## PF3D7_0307200 – 60S ribosomal protein L7, putative in Plasmodium falciparum

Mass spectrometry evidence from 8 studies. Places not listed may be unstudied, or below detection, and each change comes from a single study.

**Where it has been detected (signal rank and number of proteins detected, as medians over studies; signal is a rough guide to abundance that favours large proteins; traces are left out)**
- cultured cells (Plasmodium falciparum with Homo sapiens); rank 80 of 2500 (1 study)
- asexual blood stage (Plasmodium falciparum with Homo sapiens); rank 130 of 5900 (1 study)
- cultured cells; rank 140 of 3500 (3 studies, 44 to 140)
- gametocytes; rank 160 of 4300 (1 study)
- stage V gametocytes; rank 210 of 2300 (1 study)

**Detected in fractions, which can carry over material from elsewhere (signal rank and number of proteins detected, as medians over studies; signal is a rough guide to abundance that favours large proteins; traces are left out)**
- gametocytes, 45-60% sucrose fraction; rank 370 of 1700 (1 study)
- gametocytes, 25-35% sucrose fraction; rank 420 of 1600 (1 study)
- gametocytes, 35-45% sucrose fraction; rank 470 of 1700 (1 study)

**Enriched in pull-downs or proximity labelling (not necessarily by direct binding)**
- PfAP2-P-3HA pull-down vs control pull-down — anti-HA immunoprecipitates from Plasmodium falciparum DiCre clone II3 parasites in human erythrocytes at 16 h post-invasion — 2.3x (n=3)